**A0A3Q1NCV5 – Nicotinamide-nucleotide adenylyltransferase, Bos taurus**

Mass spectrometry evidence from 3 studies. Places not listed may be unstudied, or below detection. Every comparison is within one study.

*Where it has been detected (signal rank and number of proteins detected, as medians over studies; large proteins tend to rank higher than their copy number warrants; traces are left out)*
sperm: no. 1400 of 2500 (1 study)
kidney: no. 2100 of 5200 (1 study)

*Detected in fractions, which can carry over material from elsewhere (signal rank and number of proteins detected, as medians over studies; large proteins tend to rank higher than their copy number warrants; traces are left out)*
heart, mitochondria: no. 970 of 3500 (1 study)